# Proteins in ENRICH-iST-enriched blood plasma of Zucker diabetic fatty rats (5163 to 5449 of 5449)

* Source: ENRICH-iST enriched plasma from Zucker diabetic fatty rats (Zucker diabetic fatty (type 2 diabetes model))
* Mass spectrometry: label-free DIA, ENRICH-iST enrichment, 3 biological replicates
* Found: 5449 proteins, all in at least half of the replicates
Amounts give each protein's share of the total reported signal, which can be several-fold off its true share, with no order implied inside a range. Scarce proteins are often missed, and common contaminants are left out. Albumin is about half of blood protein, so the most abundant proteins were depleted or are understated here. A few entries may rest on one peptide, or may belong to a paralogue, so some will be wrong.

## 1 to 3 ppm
gene_name	name
AABR07025010.1	Glyceraldehyde-3-phosphate dehydrogenase, pseudogene 2
AABR07063082.1	UDP-N-acetylglucosamine pyrophosphorylase 1
Ager	Advanced glycosylation end product-specific receptor
Akr1c9	3-alpha-hydroxysteroid dehydrogenase
Alg6	Dolichyl pyrophosphate Man9GlcNAc2 alpha-1,3-glucosyltransferase
Angptl1	Angiopoietin-like 1
Anxa5	Annexin A5
Ap3s2	Adaptor related protein complex 3 subunit sigma 2
Aplp1	Amyloid beta precursor like protein 1
Arel1	Apoptosis resistant E3 ubiquitin protein ligase 1
Arhgap5	Rho GTPase activating protein 5
Armt1	Damage-control phosphatase ARMT1
Art5	Ecto-ADP-ribosyltransferase 5
Atp7a	Copper-transporting ATPase 1
Brat1	BRCA1-associated ATM activator 1
C10h5orf15	Similar to HTGN29 protein
C5h1orf122	RIKEN cDNA 1110065P20 gene
Ccndbp1	Cyclin-D1-binding protein 1
Cd200	OX-2 membrane glycoprotein
Cdc26	Anaphase-promoting complex subunit CDC26
Cela3b	Chymotrypsin like elastase 3B
Chml	Rab proteins geranylgeranyltransferase component A
Clcn7	H(+)/Cl(-) exchange transporter 7
Cnih2	Protein cornichon homolog 2
Cnksr3	Connector enhancer of kinase suppressor of ras 3
Coq2	4-hydroxybenzoate polyprenyltransferase, mitochondrial
Cpe	Carboxypeptidase E
Crls1	Cardiolipin synthase (CMP-forming)
Cspg4	Chondroitin sulfate proteoglycan 4
Dcakd	Dephospho-CoA kinase domain-containing protein
Dcp2	Decapping mRNA 2
Ddx20	RNA helicase
Dglucy	D-glutamate cyclase
Dhrs3	Dehydrogenase/reductase 3
Dohh	Deoxyhypusine hydroxylase
Dvl3	Dishevelled segment polarity protein 3
ENSRNOG00000063333	Small nuclear ribonucleoprotein G
ENSRNOG00000063550	Ig-like domain-containing protein
ENSRNOG00000064061	Ig-like domain-containing protein
ENSRNOG00000066082	Ig-like domain-containing protein
Ercc6l	ERCC excision repair 6 like, spindle assembly checkpoint helicase
Erfe	Erythroferrone
Exosc9	Exosome complex component RRP45
Fdft1	Squalene synthase
Gast	Gastrin
Gsg1l	Germ cell-specific gene 1-like protein
Gtdc1	tRNA-queuosine alpha-mannosyltransferase
Hgsnat	Heparan-alpha-glucosaminide N-acetyltransferase
Homer1	Homer protein homolog 1
Hyal2	Hyaluronidase-2
Ica1	Islet cell autoantigen 1
Igf2r	Insulin-like growth factor 2 receptor
Ilf2	Interleukin enhancer-binding factor 2
Kctd1	BTB/POZ domain-containing protein KCTD1
Krtcap2	Dolichyl-diphosphooligosaccharide--protein glycosyltransferase subunit KCP2
L2hgdh	L-2-hydroxyglutarate dehydrogenase
Lgals4	Galectin-4
Lgals7	Galectin-7
Lmbrd2	LMBR1 domain containing 2
LOC685680	Similar to TPA-induced transmembrane protein
Lrp11	LDL receptor related protein 11
Madcam1	Mucosal addressin cell adhesion molecule 1
Maged1	Melanoma-associated antigen D1
Mapkap1	Target of rapamycin complex 2 subunit MAPKAP1
Megf6	Multiple epidermal growth factor-like domains protein 6
Mfsd8	Major facilitator superfamily domain containing 8
Mlycd	Malonyl-CoA decarboxylase, mitochondrial
Mospd3	Motile sperm domain containing 3
Mrpl14	Large ribosomal subunit protein uL14m
Mrpl37	Large ribosomal subunit protein mL37
Mrpl9	Large ribosomal subunit protein bL9m
Mrps31	Small ribosomal subunit protein mS31
Mrps7	Small ribosomal subunit protein uS7m
Mtfp1	Mitochondrial fission process protein 1
Naprt	Nicotinate phosphoribosyltransferase
Ndrg1	Protein NDRG1
Nedd1	NEDD1 gamma-tubulin ring complex targeting factor
Nfat5	Nuclear factor of activated T-cells 5
Nlrc5	NLR family, CARD domain containing 5
Nono	Non-POU domain-containing octamer-binding protein
Nxpe4	NXPE family member 4
Osgep	tRNA N6-adenosine threonylcarbamoyltransferase
Paqr3	Progestin and adipoQ receptor family member 3
Parp16	Protein mono-ADP-ribosyltransferase PARP16
Parva	Alpha-parvin
Pde4dip	Myomegalin
Pdgfb	Platelet-derived growth factor subunit B
Pdk2	[Pyruvate dehydrogenase (acetyl-transferring)] kinase isozyme 2, mitochondrial
Peds1	Plasmanylethanolamine desaturase 1
Phax	Phosphorylated adapter RNA export protein
Pigw	Glucosaminyl-phosphatidylinositol-acyltransferase PIGW
Plin3	TIR domain-containing adapter molecule 1
Plscr4	Phospholipid scramblase
Podxl2	Podocalyxin-like 2
Ppm1e	Protein phosphatase 1E
Pth	Parathyroid hormone
Ptprk	Receptor-type tyrosine-protein phosphatase kappa
Q4QQT5	Probable isocitrate dehydrogenase [NAD] gamma 2, mitochondrial
Q642A4	UPF0598 protein C8orf82 homolog
Rbks	Ribokinase
Rbm15	RNA binding motif protein 15B
Rbm22	Pre-mRNA-splicing factor RBM22
Reck	Reversion-inducing-cysteine-rich protein with kazal motifs
RGD1308601	RIKEN cDNA 8030462N17 gene
Rhbdf2	Inactive rhomboid protein
Ric8b	Chaperone Ric-8B
Rmc1	Regulator of MON1-CCZ1
Rogdi	Protein rogdi homolog
Samhd1	Deoxynucleoside triphosphate triphosphohydrolase SAMHD1
Scg5	Neuroendocrine protein 7B2
Scly	Selenocysteine lyase
Sec24b	SEC24 homolog B, COPII coat complex component
Sertad2	SERTA domain containing 2
Sftpb	Pulmonary surfactant-associated protein B
Sgsm3	Small G protein signaling modulator 3
Slc35e1	Solute carrier family 35 member E1
Slc37a1	Solute carrier family 37 (Glycerol-3-phosphate transporter), member 1
Slc38a1	Sodium-coupled neutral amino acid symporter 1
Smg1	non-specific serine/threonine protein kinase
Smyd2	N-lysine methyltransferase SMYD2
Smyd3	SET and MYND domain containing 3
Snupn	Snurportin-1
Sult1c1	Sulfotransferase 1C1
Suox	Sulfite oxidase, mitochondrial
Synj1	Synaptojanin-1
Tbc1d24	TBC1 domain family member 24
Tbc1d2b	TBC1 domain family, member 2B
Tbl1xr1	TBL1X receptor 1
Tepsin	AP-4 complex accessory subunit Tepsin
Tmem161a	Transmembrane protein 161A
Tmem68	Transmembrane protein 68
Tns2	Tensin 2
Tppp3	Tubulin polymerization-promoting protein family member 3
Vamp4	Vesicle-associated membrane protein 4
Vegfd	Vascular endothelial growth factor D
Wdsub1	WD repeat, SAM and U-box domain-containing protein 1
Xpo7	Exportin 7
Xylt1	Xylosyltransferase 1
Zfpm1	Zinc finger protein, multitype 1

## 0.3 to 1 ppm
gene_name	protein
A1bg	Alpha-1B-glycoprotein
Abhd1	Protein ABHD1
Acbd6	Acyl-CoA-binding domain-containing protein 6
Acyp2	Acylphosphatase-2
Adamts12	ADAM metallopeptidase with thrombospondin type 1 motif, 12
Adgrg1	Adhesion G-protein coupled receptor G1
Akr1c12	Aldo-keto reductase family 1, member C13
Aldh1l1	Cytosolic 10-formyltetrahydrofolate dehydrogenase
Als2cl	ALS2 C-terminal like
Ank1	Ankyrin 1
Ankrd17	Ankyrin repeat domain 17
Ap4s1	AP complex subunit sigma
Ap5m1	AP-5 complex subunit mu-1
Art4	NAD(P)(+)--arginine ADP-ribosyltransferase
Atp8b2	Phospholipid-transporting ATPase
Bco1	Beta,beta-carotene 15,15'-dioxygenase
Bloc1s6	Biogenesis of lysosome-related organelles complex 1 subunit 6
Bub3	BUB3 mitotic checkpoint protein
C5h1orf109	RIKEN cDNA 9930104L06 gene
CAS1_BOVIN	
Cdh13	Cadherin 13
Cdk5rap2	CDK5 regulatory subunit-associated protein 2
Cep85	Centrosomal protein 85
Clcn6	Chloride channel protein
Clstn1	Calsyntenin-1
Col13a1	Collagen type XIII alpha 1 chain
Cops6	COP9 signalosome complex subunit 6
Csad	Cysteine sulfinic acid decarboxylase
Ctps2	CTP synthase 2
Ctu2	Cytoplasmic tRNA 2-thiolation protein 2
Cyb5d2	Neuferricin
Dcaf8	DDB1- and CUL4-associated factor 8
Dcps	m7GpppX diphosphatase
Dmgdh	Dimethylglycine dehydrogenase, mitochondrial
Dpep1	Dipeptidase 1
Dpy19l4	Dpy-19 like 4
Ecm2	Extracellular matrix protein 2
Eef1akmt2	EEF1A lysine methyltransferase 2
Ehbp1	EH domain binding protein 1
Elovl1	Elongation of very long chain fatty acids protein 1
ENSRNOG00000066926	Ig-like domain-containing protein
ENSRNOG00000067883	Ig-like domain-containing protein
ENSRNOG00000070189	Ig-like domain-containing protein
Evi5l	Ecotropic viral integration site 5-like
Fam222b	Family with sequence similarity 222, member B
Fam3b	FAM3 metabolism regulating signaling molecule B
Fcgr1a	Fc fragment of IgG receptor Ia
Foxo3	Forkhead box O3
Fut4	Alpha-(1,3)-fucosyltransferase 4
Fxyd3	FXYD domain-containing ion transport regulator 3
Gabpa	GA binding protein transcription factor subunit alpha
Galnt12	Polypeptide N-acetylgalactosaminyltransferase
Gatc	Glutamyl-tRNA(Gln) amidotransferase subunit C, mitochondrial
Gcg	Pro-glucagon
Gfm2	Ribosome-releasing factor 2, mitochondrial
Gigyf1	GRB10 interacting GYF protein 1
Gnpda1	Glucosamine-6-phosphate isomerase
Gpc6	Glypican 6
Gphn	Gephyrin
Gpr89b	G protein-coupled receptor 89B
Gpx6	Glutathione peroxidase 6
Gramd4	GRAM domain containing 4
Gstt2	Glutathione S-transferase theta-2
Gtpbp3	5-taurinomethyluridine-[tRNA] synthase subunit GTPB3, mitochondrial
Hal	Histidine ammonia-lyase
Hfe	Hereditary hemochromatosis protein homolog
Hip1r	Huntingtin interacting protein 1 related
Idnk	Probable gluconokinase
Ifih1	RNA helicase
Lgmn	Legumain
LOC317456	Lysophosphatidylglycerol acyltransferase 1
Mbtps1	Membrane-bound transcription factor site-1 protease
Mgst2	Microsomal glutathione S-transferase 2
Micos10	MICOS complex subunit Mic10
Mmp10	Stromelysin-2
Mr1	Major histocompatibility complex class I-related protein 1
Mrpl19	Mitochondrial ribosomal protein L19
Mrpl42	Large ribosomal subunit protein mL42
Mrpl47	Mitochondrial ribosomal protein L47
Mrps15	Small ribosomal subunit protein uS15m
Mrps25	Small ribosomal subunit protein mS25
Mtmr6	Phosphatidylinositol-3,5-bisphosphate 3-phosphatase MTMR6
Mttp	Microsomal triglyceride transfer protein large subunit
Mtx3	Metaxin
N4bp3	Nedd4 binding protein 3
Ncald	Neurocalcin-delta
Ncoa2	Nuclear receptor coactivator 2
Nfatc3	Nuclear factor of activated T-cells, cytoplasmic 3
Ngfg	Kallikrein-1
Niban2	Protein Niban 2
Nos1ap	Carboxyl-terminal PDZ ligand of neuronal nitric oxide synthase protein
Nrros	Transforming growth factor beta activator LRRC33
Numa1	Nuclear mitotic apparatus protein 1
Nup155	Nuclear pore complex protein Nup155
P01681	Ig kappa chain V region S211
Pah	Phenylalanine-4-hydroxylase
Pcnt	Pericentrin
Pgap2	Acyltransferase PGAP2
Pglyrp1	Peptidoglycan recognition protein 1
Prmt2	Protein arginine methyltransferase 2
Ptpn18	protein-tyrosine-phosphatase
Rbpms	RNA-binding protein with multiple splicing
Reep4	Receptor expression-enhancing protein 4
Rel	REL proto-oncogene, NF-kB subunit
Rgcc	Regulator of cell cycle RGCC
RGD1563888	Similar to DNA segment, Chr 16, ERATO Doi 472, expressed
Rimoc1	Similar to expressed sequence AW549877
Rims3	Regulating synaptic membrane exocytosis protein 3
Rnasel	Ribonuclease L
Robo2	Roundabout guidance receptor 2
Rpl21	Large ribosomal subunit protein eL21
Rrm1	Ribonucleoside-diphosphate reductase
S100g	Protein S100-G
Saal1	Bq135360
Sae1	SUMO-activating enzyme subunit 1
Sbf2	SET binding factor 2
Serac1	Serine active site containing 1
Sfrp2	Secreted frizzled-related protein 2
Skic3	Tetratricopeptide repeat domain 37
Slc25a25	Mitochondrial adenyl nucleotide antiporter SLC25A25
Slc4a2	Anion exchange protein 2
Slc67a1	Solute carrier family 22 member 18
Slc6a6	Sodium- and chloride-dependent taurine transporter
Smc3	Structural maintenance of chromosomes protein 3
Sox6/Sox5	Transcription factor SOX-6
Sprtn	DNA-dependent metalloprotease SPRTN
Sqor	Sulfide quinone oxidoreductase
Stk11	Serine/threonine-protein kinase STK11
Strada	STE20-related kinase adapter protein alpha
Sult2a2/Sult2a6	Sulfotransferase 2A2
Tango2	Transport and golgi organization 2 homolog
Thumpd3	THUMP domain containing 3
Tle3	Transducin-like enhancer protein 3
Tmbim1	Transmembrane BAX inhibitor motif containing 1
Tpd52	Tumor protein D52
Tppp	Tubulin polymerization-promoting protein
Trappc14	Trafficking protein particle complex subunit 14
Trim24	RING-type E3 ubiquitin transferase
Ttc4	Tetratricopeptide repeat domain 4
Ubash3a	Ubiquitin associated and SH3 domain containing, A
Ube4b	Ubiquitin conjugation factor E4
Uroc1	urocanate hydratase
Uros	uroporphyrinogen-III synthase
Usp25	ubiquitinyl hydrolase 1
Vil1	Villin 1
Wnk2	non-specific serine/threonine protein kinase
Wwp1	HECT-type E3 ubiquitin transferase
Zfr	Zinc finger RNA-binding protein